Title: Drosophila melanogaster Dmel\CG16989 – HEAT repeat-containing protein 6 [Q9W5D3]

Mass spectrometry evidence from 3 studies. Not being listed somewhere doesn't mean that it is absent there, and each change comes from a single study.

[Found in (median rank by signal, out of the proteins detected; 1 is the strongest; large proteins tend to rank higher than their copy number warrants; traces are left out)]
* S2R+ cells — no. 2500 of 4200 (1 study)
* prepupa — no. 3600 of 6900 (1 study)
* larva — no. 3500 of 5000 (1 study)
* testis — no. 3800 of 5700 (1 study)

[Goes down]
* Drosophila S2R+ cells; Fl(2)d knockdown vs lacZ control knockdown: 1.6x (n=4)